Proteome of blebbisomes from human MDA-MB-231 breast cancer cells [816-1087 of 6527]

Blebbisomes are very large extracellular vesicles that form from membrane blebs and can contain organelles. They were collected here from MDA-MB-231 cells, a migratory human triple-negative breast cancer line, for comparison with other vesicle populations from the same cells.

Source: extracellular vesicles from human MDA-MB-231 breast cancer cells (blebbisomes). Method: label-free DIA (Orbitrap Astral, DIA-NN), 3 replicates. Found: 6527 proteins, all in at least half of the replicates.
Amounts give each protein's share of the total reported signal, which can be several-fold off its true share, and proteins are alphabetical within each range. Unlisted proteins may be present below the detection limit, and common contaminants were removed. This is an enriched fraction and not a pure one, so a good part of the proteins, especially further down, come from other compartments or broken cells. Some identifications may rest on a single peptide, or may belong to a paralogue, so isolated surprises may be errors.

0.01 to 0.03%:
ATP-binding cassette sub-family B member 10, mitochondrial (ABCB10): annotated in: mitochondrion; Multidrug resistance-associated protein 1 (ABCC1): annotated in: cell membrane and basolateral cell membrane; ATP-binding cassette sub-family D member 3 (ABCD3): annotated in: peroxisome; Acyl-coenzyme A thioesterase 1 (ACOT1): annotated in: cytoplasm and cytosol; Acyl-coenzyme A thioesterase 13 (ACOT13): annotated in: cytoplasm and cytosol; Actin-related protein 2 (ACTR2): annotated in: cytoplasm and cytoskeleton; Disintegrin and metalloproteinase domain-containing protein 15 (ADAM15): annotated in: endomembrane system and cell junction; Adenylosuccinate synthetase isozyme 2 (ADSS2): annotated in: cytoplasm and mitochondrion; 1-acyl-sn-glycerol-3-phosphate acyltransferase alpha (AGPAT1): annotated in: endoplasmic reticulum; 1-acyl-sn-glycerol-3-phosphate acyltransferase beta (AGPAT2): annotated in: endoplasmic reticulum; 1-acyl-sn-glycerol-3-phosphate acyltransferase epsilon (AGPAT5): annotated in: endoplasmic reticulum and nucleus; Activator of 90 kDa heat shock protein ATPase homolog 1 (AHSA1): annotated in: cytoplasm and cytosol; Aminoacyl tRNA synthase complex-interacting multifunctional protein 2 (AIMP2): annotated in: cytoplasm and cytosol; GTP:AMP phosphotransferase AK3, mitochondrial (AK3): annotated in: mitochondrion; Aldehyde dehydrogenase X, mitochondrial (ALDH1B1): annotated in: mitochondrion; Aldehyde dehydrogenase family 3 member B1 (ALDH3B1): annotated in: cell membrane; Anoctamin-10 (ANO10): annotated in: cell membrane; Anoctamin-6 (ANO6): annotated in: cell membrane; Acidic leucine-rich nuclear phosphoprotein 32 family member A (ANP32A): annotated in: nucleus and cytoplasm; Annexin A11 (ANXA11): annotated in: cytoplasm and melanosome; MICOS complex subunit MIC27 (APOOL): annotated in: mitochondrion; Adenine phosphoribosyltransferase (APRT): annotated in: cytoplasm; Actin-related protein 2/3 complex subunit 1B (ARPC1B): annotated in: cytoplasm and cytoskeleton; Actin-related protein 2/3 complex subunit 5-like protein (ARPC5L): annotated in: cytoplasm and cytoskeleton.
Asparagine synthetase [glutamine-hydrolyzing] (ASNS); Outer mitochondrial transmembrane helix translocase (ATAD1): annotated in: mitochondrion and peroxisome; ATPase family AAA domain-containing protein 3B (ATAD3B): annotated in: mitochondrion; Phospholipid-transporting ATPase IH (ATP11A): annotated in: cell membrane and early endosome; V-type proton ATPase subunit S1 (ATP6AP1): annotated in: endoplasmic reticulum and cytoplasmic vesicle; V-type proton ATPase 116 kDa subunit a 1 (ATP6V0A1): annotated in: cytoplasmic vesicle and clathrin-coated vesicle membrane; Beta-secretase 2 (BACE2): annotated in: cell membrane and Golgi; BAG family molecular chaperone regulator 2 (BAG2); Brain acid soluble protein 1 (BASP1): annotated in: cell membrane and cell projection; Branched-chain-amino-acid aminotransferase, mitochondrial (BCAT2): annotated in: mitochondrion; Bleomycin hydrolase (BLMH): annotated in: cytoplasm and cytoplasmic granule; Bone marrow stromal antigen 2 (BST2): annotated in: Golgi and cell membrane; Probable cysteine--tRNA ligase, mitochondrial (CARS2): annotated in: mitochondrion; Peripheral plasma membrane protein CASK (CASK): annotated in: nucleus and cytoplasm; Caveolae-associated protein 3 (CAVIN3): annotated in: cytoplasm and membrane; PAT complex subunit CCDC47 (CCDC47): annotated in: endoplasmic reticulum and rough endoplasmic reticulum membrane; C-C chemokine receptor-like 2 (CCRL2): annotated in: cell membrane; T-complex protein 1 subunit epsilon (CCT5): annotated in: cytoplasm and cytoskeleton; Cyclin-dependent kinase 1 (CDK1): annotated in: nucleus and cytoplasm; Charged multivesicular body protein 2a (CHMP2A): annotated in: late endosome membrane and nucleus; Cytoskeleton-associated protein 5 (CKAP5): annotated in: cytoplasm and cytoskeleton; Chemokine-like factor (CKLF): annotated in: secreted and membrane; Chloride intracellular channel protein 4 (CLIC4): annotated in: cytoplasm and cytoskeleton; Lipid scramblase CLPTM1L (CLPTM1L): annotated in: endoplasmic reticulum.
Cytochrome c oxidase subunit 6B1 (COX6B1): annotated in: mitochondrion; Cytochrome c oxidase subunit 7A2-like, mitochondrial (COX7A2L): annotated in: mitochondrion; Copine-1 (CPNE1): annotated in: nucleus and cytoplasm; Cartilage-associated protein (CRTAP): annotated in: secreted and extracellular space; Quinone oxidoreductase (CRYZ): annotated in: cytoplasm; Casein kinase I isoform gamma-3 (CSNK1G3): annotated in: cytoplasm; Src substrate cortactin (CTTN): annotated in: cytoplasm and cytoskeleton; NADH-cytochrome b5 reductase 1 (CYB5R1): annotated in: membrane; D-dopachrome decarboxylase (DDT): annotated in: cytoplasm; Spliceosome RNA helicase DDX39B (DDX39B): annotated in: nucleus and cytoplasm; ATP-dependent RNA helicase DDX3X (DDX3X): annotated in: cell membrane and nucleus; Probable ATP-dependent RNA helicase DDX6 (DDX6): annotated in: cytoplasm and p-body; Diablo IAP-binding mitochondrial protein (DIABLO): annotated in: mitochondrion and cytoplasm; Dihydrolipoyl dehydrogenase, mitochondrial (DLD): annotated in: mitochondrion and nucleus; DnaJ homolog subfamily A member 1 (DNAJA1): annotated in: membrane and cytoplasm; DnaJ homolog subfamily A member 3, mitochondrial (DNAJA3): annotated in: mitochondrion and cytoplasm; Dihydropyrimidinase-related protein 2 (DPYSL2): annotated in: cytoplasm and cytosol; Destrin (DSTN); Thymidylate kinase (DTYMK); Cytoplasmic dynein 1 light intermediate chain 1 (DYNC1LI1): annotated in: cytoplasm and chromosome; Dynein light chain roadblock-type 1 (DYNLRB1): annotated in: cytoplasm and cytoskeleton; Eukaryotic translation initiation factor 3 subunit A (EIF3A): annotated in: cytoplasm; Eukaryotic translation initiation factor 3 subunit D (EIF3D): annotated in: cytoplasm; Eukaryotic translation initiation factor 3 subunit H (EIF3H): annotated in: cytoplasm.
Eukaryotic translation initiation factor 3 subunit L (EIF3L): annotated in: cytoplasm; Eukaryotic translation initiation factor 3 subunit M (EIF3M): annotated in: cytoplasm; Eukaryotic translation initiation factor 5B (EIF5B): annotated in: cytoplasm; ER membrane protein complex subunit 2 (EMC2): annotated in: endoplasmic reticulum; Endoplasmic reticulum aminopeptidase 1 (ERAP1): annotated in: endoplasmic reticulum; Erbin (ERBIN): annotated in: cell junction and hemidesmosome; Ergosterol biosynthetic protein 28 homolog (ERG28): annotated in: endoplasmic reticulum; Extended synaptotagmin-1 (ESYT1): annotated in: endoplasmic reticulum and cell membrane; Eukaryotic peptide chain release factor subunit 1 (ETF1): annotated in: cytoplasm; Electron transfer flavoprotein subunit beta (ETFB): annotated in: mitochondrion; Persulfide dioxygenase ETHE1, mitochondrial (ETHE1): annotated in: cytoplasm and nucleus; Fumarylacetoacetase (FAH); Peptidyl-prolyl cis-trans isomerase FKBP11 (FKBP11): annotated in: membrane; Formin-like protein 1 (FMNL1): annotated in: cytoplasm and cell membrane; Polypeptide N-acetylgalactosaminyltransferase 2 (GALNT2): annotated in: Golgi and secreted; Stalled ribosome sensor GCN1 (GCN1): annotated in: cytoplasm; Glutamine--fructose-6-phosphate aminotransferase [isomerizing] 1 (GFPT1); Golgi apparatus protein 1 (GLG1): annotated in: Golgi and cytoplasm; Guanine nucleotide-binding protein G(I)/G(S)/G(O) subunit gamma-10 (GNG10): annotated in: cell membrane; Aspartate aminotransferase, cytoplasmic (GOT1): annotated in: cytoplasm; Glutathione reductase, mitochondrial (GSR): annotated in: mitochondrion and cytoplasm; Histone H2A type 1 (H2AC11): annotated in: nucleus and chromosome; Histone H3-7 (H3-7): annotated in: nucleus and chromosome; 3-hydroxyisobutyrate dehydrogenase, mitochondrial (HIBADH): annotated in: mitochondrion.
Adenosine 5'-monophosphoramidase HINT2 (HINT2): annotated in: mitochondrion; Heterogeneous nuclear ribonucleoprotein A1 (HNRNPA1): annotated in: nucleus and cytoplasm; Heterogeneous nuclear ribonucleoproteins C1/C2 (HNRNPC): annotated in: nucleus; Heterogeneous nuclear ribonucleoprotein U (HNRNPU): annotated in: nucleus and chromosome; Estradiol 17-beta-dehydrogenase 11 (HSD17B11): annotated in: endoplasmic reticulum and lipid droplet; Hydroxysteroid dehydrogenase-like protein 2 (HSDL2): annotated in: peroxisome and mitochondrion; Heat shock-related 70 kDa protein 2 (HSPA2): annotated in: cytoplasm and cytoskeleton; E3 ubiquitin-protein ligase HUWE1 (HUWE1): annotated in: cytoplasm and nucleus; 2-hydroxyacyl-CoA lyase 2 (ILVBL): annotated in: endoplasmic reticulum; Integrin beta-5 (ITGB5): annotated in: cell membrane; Isovaleryl-CoA dehydrogenase, mitochondrial (IVD): annotated in: mitochondrion; Tyrosine-protein kinase JAK1 (JAK1): annotated in: endomembrane system; Lysine--tRNA ligase (KARS1): annotated in: cytoplasm and cytosol; Keratinocyte-associated transmembrane protein 2 (KCT2): annotated in: membrane; Chromosome-associated kinesin KIF4A (KIF4A): annotated in: nucleus and cytoplasm; Kinetochore-associated protein 1 (KNTC1): annotated in: cytoplasm and nucleus; Keratin, type I cytoskeletal 19 (KRT19); Glutathione S-transferase LANCL1 (LANCL1): annotated in: cytoplasm and cell membrane; Galectin-3 (LGALS3): annotated in: cytoplasm and nucleus; Protein lin-7 homolog C (LIN7C): annotated in: cell membrane and basolateral cell membrane; Mitotic spindle assembly checkpoint protein MAD2A (MAD2L1): annotated in: nucleus and chromosome; Microtubule-associated protein RP/EB family member 1 (MAPRE1): annotated in: cytoplasm and cytoskeleton; Myristoylated alanine-rich C-kinase substrate (MARCKS): annotated in: cell membrane and cytoplasm; Calcium uniporter regulatory subunit MCUb, mitochondrial (MCUB): annotated in: mitochondrion.
Mitochondrial calcium uniporter regulator 1 (MCUR1): annotated in: mitochondrion; Lysosomal dipeptide transporter MFSD1 (MFSD1): annotated in: lysosome; Major facilitator superfamily domain-containing protein 10 (MFSD10): annotated in: nucleus and cell membrane; MOB kinase activator 1A (MOB1A); Mitochondrial pyruvate carrier 2 (MPC2): annotated in: mitochondrion; Large ribosomal subunit protein uL15m (MRPL15): annotated in: mitochondrion; Large ribosomal subunit protein bL17m (MRPL17): annotated in: mitochondrion; Large ribosomal subunit protein bL19m (MRPL19): annotated in: mitochondrion; Large ribosomal subunit protein uL2m (MRPL2): annotated in: mitochondrion; Large ribosomal subunit protein bL20m (MRPL20): annotated in: mitochondrion; Large ribosomal subunit protein uL22m (MRPL22): annotated in: mitochondrion; Large ribosomal subunit protein uL23m (MRPL23): annotated in: mitochondrion; Large ribosomal subunit protein mL37 (MRPL37): annotated in: mitochondrion; Large ribosomal subunit protein uL29m (MRPL47): annotated in: mitochondrion; Large ribosomal subunit protein mL49 (MRPL49): annotated in: mitochondrion; Large ribosomal subunit protein mL53 (MRPL53): annotated in: mitochondrion; Large ribosomal subunit protein mL62 (MRPL58): annotated in: mitochondrion; Small ribosomal subunit protein mS23 (MRPS23): annotated in: mitochondrion; Small ribosomal subunit protein mS35 (MRPS35): annotated in: mitochondrion; Magnesium transporter MRS2 homolog, mitochondrial (MRS2): annotated in: mitochondrion; NADH-ubiquinone oxidoreductase chain 6 (MT-ND6): annotated in: mitochondrion; C-1-tetrahydrofolate synthase, cytoplasmic (MTHFD1): annotated in: cytoplasm; Monofunctional C1-tetrahydrofolate synthase, mitochondrial (MTHFD1L): annotated in: mitochondrion; Poly(A) RNA polymerase, mitochondrial (MTPAP): annotated in: cytoplasm and mitochondrion.
Unconventional myosin-Ib (MYO1B); Unconventional myosin-VI (MYO6): annotated in: Golgi and nucleus; Condensin complex subunit 1 (NCAPD2): annotated in: nucleus and cytoplasm; NEDD4 family-interacting protein 2 (NDFIP2): annotated in: endosome membrane and Golgi; Complex I intermediate-associated protein 30, mitochondrial (NDUFAF1): annotated in: mitochondrion; NADH dehydrogenase [ubiquinone] 1 beta subcomplex subunit 9 (NDUFB9): annotated in: mitochondrion; NADH dehydrogenase [ubiquinone] flavoprotein 1, mitochondrial (NDUFV1): annotated in: mitochondrion; Na(+)/H(+) exchange regulatory cofactor NHE-RF1 (NHERF1): annotated in: cytoplasm and apical cell membrane; BOS complex subunit NOMO2 (NOMO2): annotated in: endoplasmic reticulum; Puromycin-sensitive aminopeptidase (NPEPPS): annotated in: cytoplasm and cytosol; Nurim (NRM): annotated in: nucleus; Nuclear pore complex protein Nup93 (NUP93): annotated in: nucleus and nuclear pore complex; Nuclear transport factor 2 (NUTF2): annotated in: cytoplasm and cytosol; Ubiquitin thioesterase OTUB1 (OTUB1): annotated in: cytoplasm; 2',5'-phosphodiesterase 12 (PDE12): annotated in: mitochondrion; Peptide deformylase, mitochondrial (PDF): annotated in: mitochondrion; Protein disulfide-isomerase A5 (PDIA5): annotated in: endoplasmic reticulum; Phosphopentomutase (PGM2): annotated in: cytoplasm and cytosol; Phosphatidylinositol 4-kinase type 2-alpha (PI4K2A): annotated in: Golgi and membrane raft; Phosphatidylinositol transfer protein beta isoform (PITPNB): annotated in: Golgi and endoplasmic reticulum; Presequence protease, mitochondrial (PITRM1): annotated in: mitochondrion; Perilipin-3 (PLIN3): annotated in: lipid droplet and endosome membrane; Multifunctional procollagen lysine hydroxylase and glycosyltransferase LH3 (PLOD3): annotated in: rough endoplasmic reticulum and endoplasmic reticulum; Phospholipid phosphatase 2 (PLPP2): annotated in: membrane and cell membrane.
Mitochondrial-processing peptidase subunit alpha (PMPCA): annotated in: mitochondrion; Inorganic pyrophosphatase (PPA1): annotated in: cytoplasm; Peptidyl-prolyl cis-trans isomerase F, mitochondrial (PPIF): annotated in: mitochondrion; Serine/threonine-protein phosphatase PP1-alpha catalytic subunit (PPP1CA): annotated in: cytoplasm and nucleus; Serine/threonine-protein phosphatase 2A 56 kDa regulatory subunit epsilon isoform (PPP2R5E): annotated in: cytoplasm; Peroxiredoxin-5, mitochondrial (PRDX5): annotated in: mitochondrion and cytoplasm; Protein arginine N-methyltransferase 1 (PRMT1): annotated in: nucleus and nucleoplasm; Protein PRRC2A (PRRC2A): annotated in: cytoplasm and nucleus; Peroxiredoxin-like 2A (PRXL2A): annotated in: cytoplasm and secreted; Phosphoserine aminotransferase (PSAT1); Proteasome subunit alpha type-3 (PSMA3): annotated in: cytoplasm and nucleus; Proteasome subunit beta type-3 (PSMB3): annotated in: cytoplasm and nucleus; Proteasome subunit beta type-7 (PSMB7): annotated in: cytoplasm and nucleus; 26S proteasome non-ATPase regulatory subunit 1 (PSMD1); 26S proteasome non-ATPase regulatory subunit 5 (PSMD5); 26S proteasome non-ATPase regulatory subunit 7 (PSMD7); Proteasome activator complex subunit 3 (PSME3): annotated in: nucleus and cytoplasm; Prostaglandin E synthase 2 (PTGES2): annotated in: Golgi and cytoplasm; Glycogen phosphorylase, brain form (PYGB); Glutamine--tRNA ligase (QARS1): annotated in: cytoplasm and cytosol; Ras-related protein Rab-18 (RAB18): annotated in: endoplasmic reticulum and Golgi; Ras-related protein Rab-23 (RAB23): annotated in: cell membrane and cytoplasm; Ras-related protein Rab-27A (RAB27A): annotated in: membrane and melanosome; Ras-related protein Rab-6A (RAB6A): annotated in: Golgi and cytoplasmic vesicle.
Geranylgeranyl transferase type-2 subunit alpha (RABGGTA); Reticulophagy regulator 3 (RETREG3): annotated in: endoplasmic reticulum; Raftlin (RFTN1): annotated in: cell membrane and cytoplasm; GTP-binding protein Rheb (RHEB): annotated in: endomembrane system and lysosome; Reactive oxygen species modulator 1 (ROMO1): annotated in: mitochondrion; Protein XRP2 (RP2): annotated in: cell membrane and cell projection; Large ribosomal subunit protein uL5 (RPL11): annotated in: nucleus and nucleolus; Large ribosomal subunit protein eL13 (RPL13): annotated in: cytoplasm; Large ribosomal subunit protein uL23 (RPL23A): annotated in: cytoplasm and nucleus; Large ribosomal subunit protein uL3 (RPL3): annotated in: nucleus and nucleolus; Large ribosomal subunit protein eL31 (RPL31): annotated in: cytoplasm; Large ribosomal subunit protein uL18 (RPL5): annotated in: cytoplasm and nucleus; Large ribosomal subunit protein uL2 (RPL8): annotated in: cytoplasm; Large ribosomal subunit protein uL6 (RPL9): annotated in: cytoplasm; Small ribosomal subunit protein eS12 (RPS12): annotated in: cytoplasm and nucleus; Small ribosomal subunit protein eS17 (RPS17): annotated in: cytoplasm and nucleus; Small ribosomal subunit protein uS10 (RPS20): annotated in: cytoplasm; Small ribosomal subunit protein uS12 (RPS23): annotated in: cytoplasm and cytosol; Small ribosomal subunit protein uS7 (RPS5): annotated in: cytoplasm and nucleus; Ras-related protein R-Ras2 (RRAS2): annotated in: cell membrane and Golgi; Phosphatidylinositol-3-phosphatase SAC1 (SACM1L): annotated in: endoplasmic reticulum and Golgi; Serine--tRNA ligase, cytoplasmic (SARS1): annotated in: cytoplasm and nucleus; Secretory carrier-associated membrane protein 2 (SCAMP2): annotated in: Golgi and recycling endosome membrane; Scavenger receptor class B member 1 (SCARB1): annotated in: cell membrane and membrane.
Succinate dehydrogenase cytochrome b560 subunit, mitochondrial (SDHC): annotated in: mitochondrion; Septin-2 (SEPTIN2): annotated in: cytoplasm and cytoskeleton; 14-3-3 protein sigma (SFN): annotated in: cytoplasm and nucleus; Solute carrier family 12 member 2 (SLC12A2): annotated in: basolateral cell membrane; Solute carrier family 25 member 33 (SLC25A33): annotated in: mitochondrion; Proton-coupled zinc antiporter SLC30A1 (SLC30A1): annotated in: cell membrane and basolateral cell membrane; Choline transporter-like protein 1 (SLC44A1): annotated in: cell membrane and mitochondrion; Sorting nexin-17 (SNX17): annotated in: cytoplasm and early endosome; Sorting nexin-3 (SNX3): annotated in: early endosome and cytoplasmic vesicle; Sortilin (SORT1): annotated in: Golgi and endosome membrane; Sorcin (SRI): annotated in: cytoplasm and sarcoplasmic reticulum membrane; Signal transducing adapter molecule 1 (STAM): annotated in: cytoplasm and early endosome membrane; STARD3 N-terminal-like protein (STARD3NL): annotated in: late endosome membrane; Serine/threonine-protein kinase 10 (STK10): annotated in: cell membrane; Succinate--CoA ligase [ADP-forming] subunit beta, mitochondrial (SUCLA2): annotated in: mitochondrion; Succinate--CoA ligase [GDP-forming] subunit beta, mitochondrial (SUCLG2): annotated in: mitochondrion; Small ubiquitin-related modifier 3 (SUMO3): annotated in: cytoplasm and nucleus; Surfeit locus protein 1 (SURF1): annotated in: mitochondrion; E3 ubiquitin-protein ligase synoviolin (SYVN1): annotated in: endoplasmic reticulum; Transcription initiation factor TFIID subunit 6 (TAF6): annotated in: nucleus; Tapasin (TAPBP): annotated in: endoplasmic reticulum; Tubulin-specific chaperone A (TBCA): annotated in: cytoplasm and cytoskeleton; Mitochondrial import inner membrane translocase subunit Tim10 B (TIMM10B): annotated in: mitochondrion; Transmembrane emp24 domain-containing protein 7 (TMED7): annotated in: endoplasmic reticulum and Golgi.
Transmembrane protein 106B (TMEM106B): annotated in: late endosome membrane and lysosome; Transmembrane protein 192 (TMEM192): annotated in: lysosome and late endosome; Transmembrane protein 248 (TMEM248): annotated in: membrane; Cell cycle control protein 50A (TMEM30A): annotated in: membrane and cell membrane; Transmembrane protein 87A (TMEM87A): annotated in: cell membrane and Golgi; Protein disulfide-isomerase TMX3 (TMX3): annotated in: endoplasmic reticulum; Tumor necrosis factor receptor superfamily member 10A (TNFRSF10A): annotated in: cell membrane and membrane raft; Transportin-1 (TNPO1): annotated in: cytoplasm and nucleus; Mitochondrial import receptor subunit TOM6 homolog (TOMM6): annotated in: mitochondrion; Tripartite motif-containing protein 16 (TRIM16): annotated in: cytoplasm; Tumor susceptibility gene 101 protein (TSG101): annotated in: cytoplasm and early endosome membrane; Tetraspanin-4 (TSPAN4): annotated in: cell membrane; Ubiquitin-conjugating enzyme E2 K (UBE2K): annotated in: cytoplasm; Ubiquitin-conjugating enzyme E2 N (UBE2N): annotated in: nucleus and cytoplasm; Ceramide glucosyltransferase (UGCG): annotated in: Golgi; UDP-glucose:glycoprotein glucosyltransferase 1 (UGGT1): annotated in: endoplasmic reticulum; Protein unc-80 homolog (UNC80): annotated in: cell membrane; Regulator of nonsense transcripts 1 (UPF1): annotated in: cytoplasm and p-body; Ubiquinol-cytochrome c reductase complex assembly factor 1 (UQCC1): annotated in: mitochondrion and cytoplasmic vesicle; Ubiquinol-cytochrome c reductase complex assembly factor 2 (UQCC2): annotated in: mitochondrion; Cytochrome b-c1 complex subunit 6, mitochondrial (UQCRH): annotated in: mitochondrion; Vang-like protein 1 (VANGL1): annotated in: cell membrane; Vesicle-associated membrane protein-associated protein A (VAPA): annotated in: endoplasmic reticulum and cell membrane; Valine--tRNA ligase (VARS1).
Synaptic vesicle membrane protein VAT-1 homolog (VAT1): annotated in: cytoplasm and mitochondrion; Vitamin K epoxide reductase complex subunit 1-like protein 1 (VKORC1L1): annotated in: endoplasmic reticulum; Vacuolar protein sorting-associated protein 35 (VPS35): annotated in: cytoplasm and membrane; X-ray repair cross-complementing protein 6 (XRCC6): annotated in: nucleus and chromosome; Y-box-binding protein 3 (YBX3): annotated in: cytoplasm and nucleus; Tyrosine-protein kinase Yes (YES1): annotated in: cell membrane and cytoplasm; 14-3-3 protein eta (YWHAH); CAAX prenyl protease 1 homolog (ZMPSTE24): annotated in: endoplasmic reticulum and nucleus.